TP53I11 Uncharacterized protein, Cavia porcellus

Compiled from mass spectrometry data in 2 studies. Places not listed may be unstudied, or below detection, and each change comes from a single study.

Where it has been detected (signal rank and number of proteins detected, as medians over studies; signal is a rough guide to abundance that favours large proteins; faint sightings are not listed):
retina; #4300 of 6600 (1 study)
choroid; #4400 of 6700 (1 study)

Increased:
left ventricle free wall of guinea pig hearts; aortic constriction plus isoproterenol heart failure vs sham control: 1.6× (n=4)